== Proteome of FACS-purified blood platelets from unstimulated wild-type mice [1-141 of 846] ==

Platelets are anucleate fragments of megakaryocytes that circulate in blood and take part in clotting, wound healing and inflammation. Here, platelets were sorted from platelet-rich plasma of untreated wild-type mice as CD41-positive cells that lacked the leukocyte marker CD45 and the red-cell marker Ter119. Their proteins were then measured by label-free mass spectrometry. These mice are the baseline against which animals given the alarmin interleukin-33 into the nose are compared.

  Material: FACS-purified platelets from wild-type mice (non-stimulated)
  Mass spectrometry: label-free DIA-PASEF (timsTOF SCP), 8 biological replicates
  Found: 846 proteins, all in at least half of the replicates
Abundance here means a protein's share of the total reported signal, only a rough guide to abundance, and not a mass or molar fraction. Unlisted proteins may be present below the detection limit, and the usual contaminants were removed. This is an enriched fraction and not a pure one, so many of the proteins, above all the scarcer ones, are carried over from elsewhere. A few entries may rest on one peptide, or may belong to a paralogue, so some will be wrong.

Actb/Actg1 (Actin, cytoplasmic 1) [P60710]: 8.9%, usual location: cytoplasm and cytoskeleton; Alb (Albumin) [P07724]: 5.9%, usual location: secreted; Pf4 (Platelet factor 4) [Q9Z126]: 3.7%, usual location: secreted; Ppbp (Chemokine subfamily B Cys-X-Cys) [Q9EQI5]: 2.5%; Hbb-b1 (Hemoglobin subunit beta-1) [P02088]: 2.5%; Tpm4 (Tropomyosin alpha-4 chain) [Q6IRU2]: 2%, usual location: cytoplasm and cytoskeleton; Hba/Hbz (Hemoglobin subunit alpha) [P01942]: 2%; Fgb (Fibrinogen beta chain) [Q8K0E8]: 1.2%, usual location: secreted; Myh10/Myh14/Myh9 (Myosin-10) [Q61879]: 0.98%, usual location: cell projection and lamellipodium; Aldoa (Fructose-bisphosphate aldolase A) [P05064]: 0.92%, usual location: cytoplasm and myofibril; Tuba1b/Tuba4a/Tuba1a/… (Tubulin alpha-1B chain) [P05213]: 0.91%, usual location: cytoplasm and cytoskeleton; Itgb3 (Integrin beta-3) [O54890]: 0.88%, usual location: cell membrane and cell projection; Fgg (Fibrinogen gamma chain) [Q8VCM7]: 0.87%, usual location: secreted; Eef1a1 (Elongation factor 1-alpha 1) [P10126]: 0.72%, usual location: cytoplasm and nucleus; Tpm3 (Tropomyosin alpha-3 chain) [P21107]: 0.71%, usual location: cytoplasm and cytoskeleton; Mif (Macrophage migration inhibitory factor) [P34884]: 0.7%, usual location: secreted and cytoplasm; Tln1 (Talin-1) [P26039]: 0.7%, usual location: cell projection and ruffle membrane; Myl6 (Myosin light polypeptide 6) [Q60605]: 0.7%; Cfl1/Cfl2 (Cofilin-1) [P18760]: 0.64%, usual location: nucleus and cytoplasm; Hspa8 (Heat shock cognate 71 kDa protein) [P63017]: 0.63%, usual location: cytoplasm and melanosome; Parvb (Beta-parvin) [Q9ES46]: 0.62%, usual location: cell junction and focal adhesion; Vcl (Vinculin) [Q64727]: 0.6%, usual location: cell membrane and cell junction; Wdr1 (WD repeat-containing protein 1) [O88342]: 0.58%, usual location: cytoplasm and cytoskeleton; Pfn1 (Profilin-1) [P62962]: 0.54%, usual location: cytoplasm and cytoskeleton.
Cd9 (CD9 antigen) [P40240]: 0.54%, usual location: cell membrane and membrane; Fga (Fibrinogen alpha chain) [E9PV24]: 0.54%, usual location: secreted; Coro1a (Coronin-1A) [O89053]: 0.53%, usual location: cytoplasm and cytoskeleton; Ywhaz (14-3-3 protein zeta/delta) [P63101]: 0.53%, usual location: cytoplasm and melanosome; Gsn (Gelsolin) [P13020]: 0.53%, usual location: cytoplasm and cytoskeleton; Tagln2 (Transgelin-2) [Q9WVA4]: 0.51%; H4c1 (Histone H4) [P62806]: 0.5%, usual location: nucleus and chromosome; Calr (Calreticulin) [P14211]: 0.47%, usual location: endoplasmic reticulum and cytoplasm; Acta2/Actg2/Actc1/… (Actin, aortic smooth muscle) [P62737]: 0.46%, usual location: cytoplasm and cytoskeleton; Esd (S-formylglutathione hydrolase) [Q9R0P3]: 0.45%, usual location: cytoplasm and cytoplasmic vesicle; Rap1a/Rap1b (Ras-related protein Rap-1A) [P62835]: 0.44%, usual location: cell membrane and cell junction; Actn4/Actn1 (Alpha-actinin-4) [P57780]: 0.43%, usual location: nucleus and cytoplasm; Rab11b/Rab11a (Ras-related protein Rab-11B) [P46638]: 0.43%, usual location: recycling endosome membrane and cytoplasmic vesicle; Myl9 (Myosin regulatory light polypeptide 9) [Q9CQ19]: 0.42%, usual location: cytoplasm and cytoskeleton; Tpm1 (Tropomyosin alpha-1 chain) [P58771]: 0.42%, usual location: cytoplasm and cytoskeleton; Pkm (Pyruvate kinase PKM) [P52480]: 0.4%, usual location: cytoplasm and nucleus; Sh3bgrl3 (SH3 domain-binding glutamic acid-rich-like protein 3) [Q91VW3]: 0.4%, usual location: cytoplasm and cytosol; Prdx1 (Peroxiredoxin-1) [P35700]: 0.39%, usual location: cytoplasm; Ywhah (14-3-3 protein eta) [P68510]: 0.38%, usual location: cytoplasm; Rsu1 (Ras suppressor protein 1) [Q01730]: 0.38%; Hsp90b1 (Endoplasmin) [P08113]: 0.37%, usual location: endoplasmic reticulum and sarcoplasmic reticulum lumen; Clec1b (C-type lectin domain family 1 member B) [Q9JL99]: 0.37%, usual location: membrane; Ldha (L-lactate dehydrogenase A chain) [P06151]: 0.37%, usual location: cytoplasm; Gapdh (Glyceraldehyde-3-phosphate dehydrogenase) [P16858]: 0.36%, usual location: cytoplasm and cytosol.
Sod1 (Superoxide dismutase [Cu-Zn]) [P08228]: 0.35%, usual location: cytoplasm and nucleus; Calm1/Calm2/Calm3 (Calmodulin-1) [P0DP26]: 0.35%, usual location: cytoplasm and cytoskeleton; Fermt3 (Fermitin family homolog 3) [Q8K1B8]: 0.34%, usual location: cell projection and podosome; Ide (Insulin-degrading enzyme) [Q9JHR7]: 0.34%, usual location: cytoplasm and cytosol; Eno1 (Alpha-enolase) [P17182]: 0.32%, usual location: cytoplasm and cell membrane; Lgals3 (Galectin-3) [P16110]: 0.31%, usual location: cytoplasm and nucleus; Timp3 (Metalloproteinase inhibitor 3) [P39876]: 0.3%, usual location: secreted and extracellular space; Arpc2 (Actin-related protein 2/3 complex subunit 2) [Q9CVB6]: 0.3%, usual location: cytoplasm and cytoskeleton; Gp1bb (Platelet glycoprotein Ib beta chain) [P56400]: 0.29%, usual location: membrane; H2bc7/H2bc14/H2bc1/… (Histone H2B type 1-F/J/L) [P10853]: 0.29%, usual location: nucleus and chromosome; Sord (Sorbitol dehydrogenase) [Q64442]: 0.29%, usual location: mitochondrion and cell projection; Tf (Serotransferrin) [Q921I1]: 0.28%, usual location: secreted; Tubb4b/Tubb5/Tubb4a (Tubulin beta-4B chain) [P68372]: 0.28%, usual location: cytoplasm and cytoskeleton; Nme1 (Nucleoside diphosphate kinase A) [P15532]: 0.27%, usual location: cytoplasm and nucleus; Coro1c (Coronin-1C) [Q9WUM4]: 0.27%, usual location: cell membrane and cell projection; Ywhae (14-3-3 protein epsilon) [P62259]: 0.27%, usual location: nucleus and cytoplasm; Apoa1 (Apolipoprotein A-I) [Q00623]: 0.26%, usual location: secreted; Tubb1 (Tubulin beta-1 chain) [A2AQ07]: 0.25%, usual location: cytoplasm and cytoskeleton; Tmsb4x (Thymosin beta-4) [P20065]: 0.25%, usual location: cytoplasm and cytoskeleton; Akr1a1 (Aldo-keto reductase family 1 member A1) [Q9JII6]: 0.24%, usual location: cytoplasm and cytosol; Ppif/Ppie (Peptidyl-prolyl cis-trans isomerase F, mitochondrial) [Q99KR7]: 0.24%, usual location: mitochondrion; Abcb9 (ABC-type oligopeptide transporter ABCB9) [Q9JJ59]: 0.24%, usual location: lysosome; Bin2 (Bridging integrator 2) [D3Z6Q9]: 0.24%, usual location: cytoplasm and cell projection; Plek (Pleckstrin) [Q9JHK5]: 0.23%.
Ppia (Peptidyl-prolyl cis-trans isomerase A) [P17742]: 0.23%, usual location: cytoplasm and secreted; Pgk1 (Phosphoglycerate kinase 1) [P09411]: 0.23%, usual location: cytoplasm and cytosol; Gp9 (Platelet glycoprotein IX) [O88186]: 0.22%, usual location: membrane; Tmod3 (Tropomodulin-3) [Q9JHJ0]: 0.22%, usual location: cytoplasm and cytoskeleton; Itga2b (Integrin alpha-IIb) [Q9QUM0]: 0.22%, usual location: membrane; Hspa5 (Endoplasmic reticulum chaperone BiP) [P20029]: 0.22%, usual location: endoplasmic reticulum and melanosome; Matn2 (Matrilin-2) [O08746]: 0.22%, usual location: secreted; Alox12 (Polyunsaturated fatty acid lipoxygenase ALOX12) [P39655]: 0.21%, usual location: cytoplasm and cytosol; Cap1/Cap2 (Adenylyl cyclase-associated protein 1) [P40124]: 0.21%, usual location: cell membrane; Ctla2a (Protein CTLA-2-alpha) [P12399]: 0.21%, usual location: secreted; Gnb1/Gnb2/Gnb3 (Guanine nucleotide-binding protein G(I)/G(S)/G(T) subunit beta-1) [P62874]: 0.19%; Aldh2 (Aldehyde dehydrogenase, mitochondrial) [P47738]: 0.19%, usual location: mitochondrion; Arhgdia (Rho GDP-dissociation inhibitor 1) [Q99PT1]: 0.19%, usual location: cytoplasm; Pdia3 (Protein disulfide-isomerase A3) [P27773]: 0.19%, usual location: endoplasmic reticulum and melanosome; Itga2 (Integrin alpha-2) [Q62469]: 0.19%, usual location: membrane; Slpi (Antileukoproteinase) [P97430]: 0.18%, usual location: secreted; Map2k1 (Dual specificity mitogen-activated protein kinase kinase 1) [P31938]: 0.18%, usual location: cytoplasm and cytoskeleton; Cavin2 (Caveolae-associated protein 2) [Q63918]: 0.18%, usual location: cytoplasm and cytosol; Rida (2-iminobutanoate/2-iminopropanoate deaminase) [P52760]: 0.18%, usual location: cytoplasm and nucleus; Pgam2/Pgam1 (Phosphoglycerate mutase 2) [O70250]: 0.18%; P4hb (Protein disulfide-isomerase) [P09103]: 0.17%, usual location: endoplasmic reticulum and melanosome; Nexn (Nexilin) [Q7TPW1]: 0.17%, seen in 6 of 8, usual location: cytoplasm and cytoskeleton; Rab27b (Ras-related protein Rab-27B) [Q99P58]: 0.17%, usual location: membrane and late endosome; Atp5if1 (ATPase inhibitor, mitochondrial) [O35143]: 0.17%, usual location: mitochondrion.
Nme2 (Nucleoside diphosphate kinase B) [Q01768]: 0.17%, usual location: cytoplasm and cell projection; Lyz2/Lyz1 (Lysozyme C-2) [P08905]: 0.16%, usual location: secreted; Txn (Thioredoxin) [P10639]: 0.16%, usual location: nucleus and cytoplasm; Mdh2 (Malate dehydrogenase, mitochondrial) [P08249]: 0.16%, usual location: mitochondrion; Zyx (Zyxin) [Q62523]: 0.16%, usual location: cytoplasm and cytoskeleton; Lims1 (LIM and senescent cell antigen-like-containing domain protein 1) [Q99JW4]: 0.16%, usual location: cell junction and focal adhesion; Ptpn11 (Tyrosine-protein phosphatase non-receptor type 11) [P35235]: 0.16%, usual location: cytoplasm; Hsp90aa1/Hsp90ab1 (Heat shock protein HSP 90-alpha) [P07901]: 0.16%, usual location: nucleus and cytoplasm; Actr2 (Actin-related protein 2) [P61161]: 0.16%, usual location: cytoplasm and cytoskeleton; Vwf (von Willebrand factor) [Q8CIZ8]: 0.15%, usual location: secreted and extracellular space; Ubb/Ubc/Rps27a/… (Polyubiquitin-B) [P0CG49]: 0.15%, usual location: cytoplasm and nucleus; Dstn (Destrin) [Q9R0P5]: 0.15%; Vim (Vimentin) [P20152]: 0.15%, usual location: cytoplasm and cytoskeleton; Serpinb1a (Leukocyte elastase inhibitor A) [Q9D154]: 0.15%, usual location: secreted and cytoplasm; Derl1 (Derlin-1) [Q99J56]: 0.15%, usual location: endoplasmic reticulum; Tpi1 (Triosephosphate isomerase) [P17751]: 0.14%, usual location: cytoplasm; Treml1 (Trem-like transcript 1 protein) [Q8K558]: 0.14%, usual location: cell membrane and cytoplasm; Cfb (Complement factor B) [P04186]: 0.14%, seen in 7 of 8, usual location: secreted and cell surface; Anxa4 (Annexin A4) [P97429]: 0.14%, usual location: zymogen granule membrane; Anxa5 (Annexin A5) [P48036]: 0.14%; Rtn3 (Reticulon-3) [Q9ES97]: 0.14%, usual location: endoplasmic reticulum and Golgi; Selp (P-selectin) [Q01102]: 0.14%, usual location: cell membrane; Neb (Nebulin) [E9Q1W3]: 0.14%, seen in 6 of 8; Clic4 (Chloride intracellular channel protein 4) [Q9QYB1]: 0.13%, usual location: cytoplasm and cytoskeleton.
Atp5f1b (ATP synthase F(1) complex catalytic subunit beta, mitochondrial) [P56480]: 0.13%, usual location: mitochondrion; Atp5pb (ATP synthase peripheral stalk subunit b, mitochondrial) [Q9CQQ7]: 0.13%, usual location: mitochondrion; Cald1 (Caldesmon 1) [D3Z6I7]: 0.13%; Ilk (Scaffold protein ILK) [O55222]: 0.13%, usual location: cell junction and focal adhesion; Vcp (Transitional endoplasmic reticulum ATPase) [Q01853]: 0.12%, usual location: cytoplasm and cytosol; H3-5/H3c1/H3c2/… (Histone H3.3C) [P02301]: 0.12%, usual location: nucleus and chromosome; Ppib (Peptidyl-prolyl cis-trans isomerase B) [P24369]: 0.12%, usual location: endoplasmic reticulum and melanosome; Vdac2 (Non-selective voltage-gated ion channel VDAC2) [Q60930]: 0.12%, usual location: mitochondrion and membrane; Ctsb (Cathepsin B) [P10605]: 0.12%, usual location: lysosome and melanosome; Pzp/A2m (Pregnancy zone protein) [Q61838]: 0.12%, usual location: secreted; Rab1a/Rab1b (Ras-related protein Rab-1A) [P62821]: 0.12%, usual location: Golgi and endoplasmic reticulum; Gpi (Glucose-6-phosphate isomerase) [P06745]: 0.11%, usual location: cytoplasm and secreted; Pdlim1 (PDZ and LIM domain protein 1) [O70400]: 0.11%, usual location: cytoplasm and cytoskeleton; Lasp1 (LIM and SH3 domain protein 1) [Q61792]: 0.11%, usual location: cytoplasm and cell cortex; Rac3/Rac1/Rac2 (Ras-related C3 botulinum toxin substrate 3) [P60764]: 0.11%, usual location: cytoplasm and endomembrane system; Coro1b (Coronin-1B) [Q9WUM3]: 0.11%, usual location: cytoplasm and cytoskeleton; Lcp1 (Plastin-2) [Q61233]: 0.11%, usual location: cytoplasm and cytoskeleton; Dynll1/Dynll2 (Dynein light chain 1, cytoplasmic) [P63168]: 0.11%, usual location: cytoplasm and cytoskeleton; Ywhab (14-3-3 protein beta/alpha) [Q9CQV8]: 0.11%, usual location: cytoplasm and melanosome; Serpinc1 (Antithrombin-III) [P32261]: 0.11%, usual location: secreted and extracellular space; Slc14a1 (Urea transporter 1) [Q8VHL0]: 0.11%, usual location: cell membrane and basolateral cell membrane.

Platelet hallmarks rank high: the alpha-granule chemokines platelet factor 4 and Ppbp, integrin beta-3, CLEC-2 (Clec1b), CD9, and a dense actin–myosin–talin–vinculin cytoskeleton. Fibrinogen chains are expected because platelets take fibrinogen up from plasma into their alpha granules. Albumin and hemoglobin subunits also appear near the top, which probably reflects carryover of plasma and red-cell material despite sorting.